# LOC100794483 (Bacterial surface antigen (D15) domain-containing protein), Glycine max

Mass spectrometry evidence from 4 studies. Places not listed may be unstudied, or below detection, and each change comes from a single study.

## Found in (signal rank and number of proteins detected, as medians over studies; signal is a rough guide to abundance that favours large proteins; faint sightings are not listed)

- radicle [no. 830 of 3100 (1 study)]
- alternative protein food [no. 1700 of 4300 (1 study)]
- leaf [no. 2600 of 4500 (2 studies, 450 to 4800)]